**Proteins detected in mixed SW480 and SW620 human colorectal cancer cells (rows 1–457 of 3661)**

SW480 and SW620 are human colorectal adenocarcinoma cell lines: SW480 comes from a primary tumour and SW620 from a lymph node metastasis of the same disease, so together they are a classic model of metastatic progression. The two lines were grown with light and heavy SILAC amino acids, combined, and the peptides were separated by strong cation exchange and then reversed-phase chromatography before tandem mass spectrometry. This list treats the combined material as one sample, so it describes proteins from both lines together.

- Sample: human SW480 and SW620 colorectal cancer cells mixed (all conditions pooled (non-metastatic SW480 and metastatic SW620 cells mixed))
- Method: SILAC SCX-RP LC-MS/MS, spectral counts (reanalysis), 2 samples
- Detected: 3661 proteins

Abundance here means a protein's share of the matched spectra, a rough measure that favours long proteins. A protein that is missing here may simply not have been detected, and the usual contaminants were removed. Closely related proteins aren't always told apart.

Symbol,Abundance (ppm),Seen in
PLEC,9200,2/2
KRT8,8700,2/2
MYH9,7400,2/2
ACTB,5300,2/2
HSPD1,5000,2/2
ACTN4,4900,2/2
HSP90AA1,4900,2/2
KRT18,4500,2/2
FLNA,4400,2/2
PKM,4000,2/2
AHNAK,3900,2/2
DYNC1H1,3900,2/2
ANXA2,3700,2/2
TUBB,3700,2/2
FASN,3500,2/2
SPTAN1,3300,2/2
ENO1,3100,2/2
FLNB,3100,2/2
LMNA,3000,2/2
NCL,2800,2/2
EEF1A1,2800,2/2
HSPA5,2800,2/2
HSP90AB1,2700,2/2
HSPA8,2700,2/2
EEF2,2600,2/2
H4C1,2600,2/2
GAPDH,2400,2/2
TUBA1B,2400,2/2
CLTC,2400,2/2
PRKDC,2400,2/2
HNRNPU,2300,2/2
KRT19,2300,2/2
SPTBN1,2200,2/2
TPR,2100,2/2
HSPA9,2100,2/2
VIM,2000,2/2
EPRS1,2000,2/2
PGK1,2000,2/2
HNRNPA2B1,2000,2/2
HNRNPM,2000,2/2
HMGB1,2000,2/2
H1-2,1900,2/2
YWHAE,1900,2/2
H2BC5,1900,2/2
MSN,1900,2/2
ALDOA,1900,2/2
NPM1,1900,2/2
TLN1,1900,2/2
PPIA,1900,2/2
P4HB,1800,2/2
RPL4,1800,2/2
UBA1,1800,2/2
CCT2,1800,2/2
SYNCRIP,1800,2/2
EIF3A,1800,2/2
DDX21,1800,2/2
ACTN1,1700,2/2
XRCC5,1700,2/2
PRDX1,1700,2/2
STIP1,1700,2/2
XRCC6,1700,2/2
SSB,1700,2/2
SFPQ,1700,2/2
VCP,1700,2/2
NUMA1,1600,2/2
PRPF8,1600,2/2
HSPA4,1600,2/2
PDIA3,1600,2/2
ATP1A1,1600,2/2
YWHAZ,1600,2/2
MYH10,1500,2/2
MDH2,1500,2/2
PA2G4,1500,2/2
HNRNPA1,1500,2/2
CCT8,1500,2/2
PARP1,1500,2/2
HUWE1,1500,2/2
CALR,1500,2/2
CFL1,1500,2/2
TPM4,1400,2/2
TRIM28,1400,2/2
MTHFD1,1400,2/2
CCT4,1400,2/2
HSP90B1,1400,2/2
RPL5,1400,2/2
DHX9,1400,2/2
PDIA4,1400,2/2
RPL6,1400,2/2
LMNB1,1300,2/2
RPS3A,1300,2/2
LDHA,1300,2/2
IMMT,1300,2/2
SND1,1300,2/2
RPS18,1300,2/2
HNRNPK,1300,2/2
GPI,1300,2/2
HSPH1,1300,2/2
EIF4G1,1300,2/2
YWHAQ,1300,2/2
CCT3,1300,2/2
HADHA,1300,2/2
H1-5,1300,2/2
SMC2,1300,2/2
CAD,1300,2/2
HNRNPA3,1300,2/2
LRPPRC,1300,2/2
ILF3,1200,2/2
CCT5,1200,2/2
ATP5F1B,1200,2/2
GCN1,1200,2/2
HNRNPC,1200,2/2
SMC4,1200,2/2
GDI2,1200,2/2
EEF1G,1200,2/2
RPS4X,1200,2/2
PDCD6IP,1200,2/2
KHSRP,1200,2/2
AARS1,1200,2/2
SF3B2,1200,2/2
EIF2S3,1200,2/2
EIF4A1,1200,2/2
GANAB,1200,2/2
VCL,1200,2/2
AHCY,1200,2/2
ACLY,1100,2/2
MCM2,1100,2/2
DSP,1100,2/2
TPI1,1100,2/2
RANBP2,1100,2/2
HYOU1,1100,2/2
PGAM1,1100,2/2
FUBP1,1100,2/2
SUPT16H,1100,2/2
ANXA3,1100,2/2
ATIC,1100,2/2
TMPO,1100,2/2
RPN1,1100,2/2
RAN,1100,2/2
NONO,1100,2/2
MATR3,1100,2/2
SNRNP200,1100,2/2
RPS3,1100,2/2
TCP1,1100,2/2
EIF5A,1100,2/2
TARS1,1100,2/2
MACROH2A1,1100,2/2
MKI67,1100,2/2
RUVBL2,1000,2/2
EIF2S1,1000,2/2
LDHB,1000,2/2
CAST,1000,2/2
PTMA,1000,2/2
GSTP1,1000,2/2
TKT,1000,2/2
H2AC4,1000,2/2
PSMD1,1000,2/2
COPA,1000,2/2
RPL3,1000,2/2
MCM7,1000,2/2
DPYSL2,1000,2/2
TOP1,1000,2/2
YWHAB,1000,2/2
GART,990,2/2
EIF5B,990,2/2
LONP1,990,2/2
HNRNPUL2,990,2/2
PABPC1,990,2/2
MYOF,990,2/2
SF3B3,980,2/2
CHD4,980,2/2
IMPDH2,980,2/2
RPL13,980,2/2
RARS1,970,2/2
CTNNA1,960,2/2
BAZ1B,960,2/2
SLC3A2,960,2/2
FABP5,950,2/2
GARS1,950,2/2
PFN1,950,2/2
SMC1A,950,2/2
DDX5,950,2/2
IQGAP1,940,2/2
SRSF1,940,2/2
STMN1,930,2/2
ATAD3A,930,2/2
TUFM,930,2/2
HSPA1A,920,2/2
SLC1A5,920,2/2
RRBP1,920,2/2
EIF4B,920,2/2
WDR1,920,2/2
SLC2A1,910,2/2
LMNB2,910,2/2
MAP4,910,2/2
IPO5,910,2/2
PPIB,900,2/2
GLUD1,900,2/2
RCC2,890,2/2
SHMT2,890,2/2
TES,890,2/2
HNRNPH1,890,2/2
EZR,890,2/2
RUVBL1,890,2/2
PSMD2,880,2/2
PTBP1,880,2/2
RPL7,880,2/2
CCT7,880,2/2
WARS1,880,2/2
CANX,880,2/2
DDX3X,880,2/2
RPS7,870,2/2
SF3B1,870,2/2
HNRNPD,860,2/2
HNRNPR,860,2/2
PSMD3,860,2/2
MACF1,860,2/2
NOP58,850,2/2
EIF4G2,850,2/2
CSE1L,850,2/2
MCM6,840,2/2
YBX1,830,2/2
ACAT1,830,2/2
HSPE1,830,2/2
G6PD,830,2/2
PRDX2,810,2/2
TOP2A,810,2/2
ALDH18A1,810,2/2
TCOF1,810,2/2
SFN,810,2/2
FKBP4,810,2/2
CCT6A,810,2/2
SMC3,800,2/2
DDB1,800,2/2
ACIN1,790,2/2
PSMC4,790,2/2
ROCK2,790,2/2
NOP56,790,2/2
GMPS,790,2/2
LTA4H,790,2/2
CAND1,790,2/2
SERBP1,790,2/2
MCM3,790,2/2
KARS1,780,2/2
ATP5F1A,780,2/2
KIF5B,780,2/2
RACK1,780,2/2
DLD,770,2/2
OPA1,770,2/2
PSMC3,770,2/2
DARS1,770,2/2
ILF2,770,2/2
SEPTIN9,770,2/2
HNRNPL,760,2/2
EIF2S2,760,2/2
RSL1D1,760,2/2
MARS1,760,2/2
PSMC1,760,2/2
PGD,760,2/2
UPF1,760,2/2
CAP1,760,2/2
PHB2,750,2/2
PSAT1,750,2/2
RPS12,750,2/2
NOP2,750,2/2
CACYBP,750,2/2
PSMC2,750,2/2
EFTUD2,750,2/2
PDAP1,740,2/2
MAP1B,740,2/2
ABCE1,740,2/2
VIL1,740,2/2
VDAC1,740,2/2
PAICS,740,2/2
CDC37,740,2/2
PRDX3,740,2/2
EEA1,740,2/2
EIF3B,740,2/2
KPNB1,730,2/2
RPS6,730,2/2
PYGB,730,2/2
PARK7,730,2/2
ACADVL,730,2/2
AIFM1,730,2/2
PSMC5,730,2/2
RPL13A,730,2/2
NSUN2,730,2/2
HNRNPUL1,730,2/2
DDX39B,730,2/2
LUC7L2,720,2/2
RPS8,720,2/2
PFAS,720,2/2
RCN1,720,2/2
ANXA6,720,2/2
DDX1,710,2/2
GTF2I,710,2/2
AK2,710,2/2
RPL8,710,2/2
NOLC1,710,2/2
RPS25,710,2/2
RPL19,700,2/2
EIF3C,700,2/2
RPS19,700,2/2
LARS1,700,2/2
TMSB4X,700,2/2
PPA1,700,2/2
SRRT,700,2/2
RPL7A,700,2/2
PPM1G,690,2/2
APEX1,690,2/2
YARS1,690,2/2
RAB14,690,2/2
PCNA,680,2/2
NSFL1C,680,2/2
NPEPPS,680,2/2
NES,680,2/2
RPL10A,680,2/2
DCTN1,680,2/2
PSMC6,670,2/2
FBL,670,2/2
PPFIBP1,670,2/2
TPP2,670,2/2
UQCRC1,670,2/2
CYCS,670,2/2
HMGB2,670,2/2
IDH1,670,2/2
DKC1,670,2/2
NAT10,670,2/2
SSRP1,660,2/2
DDX17,660,2/2
ARHGDIA,660,2/2
NME2,660,2/2
CKAP5,660,2/2
CTTN,650,2/2
RBMX,650,2/2
RPL23A,650,2/2
ACSL1,650,2/2
STRAP,650,2/2
SAFB2,650,2/2
DBN1,650,2/2
CDC5L,650,2/2
SAE1,650,2/2
VARS1,650,2/2
BCAP31,650,2/2
HDLBP,650,2/2
PUF60,640,2/2
BCLAF1,640,2/2
SNRNP70,640,2/2
FEN1,640,2/2
METAP2,640,2/2
RNH1,640,2/2
CCAR2,640,2/2
ACSL4,640,2/2
ANXA1,640,2/2
TTLL12,640,2/2
RTCB,630,2/2
EPCAM,630,2/2
COPG1,630,2/2
SF3A1,630,2/2
KTN1,630,2/2
PAFAH1B1,630,2/2
HSPB1,630,2/2
PPP2R1A,630,2/2
IGF2BP1,630,2/2
ANXA5,620,2/2
RPL26,620,2/2
PDIA6,620,2/2
STOML2,620,2/2
MYBBP1A,620,2/2
FUBP3,620,2/2
RBM25,620,2/2
RAB1B,620,2/2
RPL27,620,2/2
DHX15,610,2/2
PRPF19,610,2/2
ATP2A2,610,2/2
PHGDH,610,2/2
CALD1,610,2/2
HNRNPDL,610,2/2
INF2,600,2/2
RPL12,600,2/2
COPB1,600,2/2
UBR4,600,2/2
TJP1,600,2/2
TJP2,600,2/2
ITGB4,600,2/2
GFPT1,600,2/2
RPL17,590,2/2
HSD17B10,590,2/2
ASS1,590,2/2
LGALS3,590,2/2
TFRC,590,2/2
TRIM25,590,2/2
SMARCA5,590,2/2
ETFB,590,2/2
CORO1C,590,2/2
CHORDC1,590,2/2
RBBP7,580,2/2
ESYT1,580,2/2
ERP29,580,2/2
FUS,580,2/2
DDX46,580,2/2
IARS1,580,2/2
OGDH,580,2/2
TOMM34,580,2/2
MYO1D,580,2/2
TGM2,580,1/2
MCM4,580,2/2
LAD1,580,2/2
PTGES3,570,2/2
FKBP3,570,2/2
LASP1,570,2/2
HSD17B12,570,2/2
THRAP3,570,2/2
USO1,570,2/2
COPB2,570,2/2
RPSA,570,2/2
RPL31,570,2/2
PDCD11,570,2/2
ANXA4,570,2/2
YWHAG,570,2/2
ACTR3,570,2/2
DBI,570,2/2
RPS13,560,2/2
PPP1CA,560,2/2
NUDC,560,2/2
KHDRBS1,560,2/2
PAK2,560,2/2
ACACA,560,2/2
PRDX6,560,2/2
HNRNPA0,550,2/2
TPD52L2,550,2/2
EIF3L,550,2/2
MCM5,550,2/2
RRP1B,550,2/2
MAPRE1,550,2/2
H3C1,550,2/2
PCBP1,550,2/2
ARPC1B,550,2/2
DRG1,550,2/2
POR,550,2/2
DIAPH1,550,2/2
RPLP2,550,2/2
SLC25A5,550,2/2
PDS5A,540,2/2
PFKP,540,2/2
ABCF1,540,2/2
EEF1D,540,2/2
WASHC2A,540,2/2
LCP1,540,2/2
QARS1,540,2/2
RPN2,540,2/2
UBA2,540,2/2
PRKCSH,540,2/2
CAPZB,540,2/2
RPS5,540,2/2
RDX,540,2/2
LRRFIP1,540,2/2

Because the values are each protein's share of all spectral counts, not amounts, very long proteins such as plectin, AHNAK, myosin-9 and cytoplasmic dynein heavy chain rank higher than their molar amounts would suggest. The simple-epithelial keratins 8, 18 and 19, together with villin-1, fit the intestinal epithelial origin of these cells. Vimentin is also detected; it is unusual in normal colonic epithelium, but these lines are known to express it.